## Gallus gallus ATP5O – ATP synthase subunit O, mitochondrial [A0A1D5P810]

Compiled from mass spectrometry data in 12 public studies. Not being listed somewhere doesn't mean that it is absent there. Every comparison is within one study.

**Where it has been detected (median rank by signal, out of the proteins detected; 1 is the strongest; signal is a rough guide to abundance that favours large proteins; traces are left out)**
  liver [no. 78 of 3300 (2 studies, 77 to 78)]
  chondrogenic micromass culture [no. 180 of 5900 (1 study)]
  brain [no. 210 of 6300 (1 study)]
  midbrain [no. 380 of 5800 (1 study)]
  skeletal muscle [no. 260 of 1000 (1 study)]
  DT40 cells [no. 600 of 4100 (1 study)]
  breast muscle [no. 300 of 840 (2 studies, 260 to 340)]
  embryonic fibroblasts [no. 790 of 2300 (1 study)]
  bursa of Fabricius (Gallus gallus with Reticuloendotheliosis virus) [no. 1200 of 5600 (1 study)]

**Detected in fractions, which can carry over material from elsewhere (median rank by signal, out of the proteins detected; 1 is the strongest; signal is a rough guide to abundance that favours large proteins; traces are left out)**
  pectoralis major muscle, sarcoplasmic reticulum [no. 78 of 1700 (1 study)]

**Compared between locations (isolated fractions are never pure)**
  migrasomes (trypsin) vs cell body, in Gallus gallus embryo cells: 2.2-fold higher (n=2)